## Felis catus CAV1 – Caveolin-1 [A0M8S7]

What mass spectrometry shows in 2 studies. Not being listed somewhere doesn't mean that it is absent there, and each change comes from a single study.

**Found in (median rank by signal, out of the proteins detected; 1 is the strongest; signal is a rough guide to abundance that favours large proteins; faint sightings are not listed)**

* adipose tissue: no. 18 of 350 (1 study)
* connective tissue: no. 320 of 1800 (1 study)
* skeletal muscle: no. 920 of 2100 (1 study)
* renal medulla: no. 1300 of 2400 (1 study)
* renal cortex: no. 1800 of 2600 (1 study)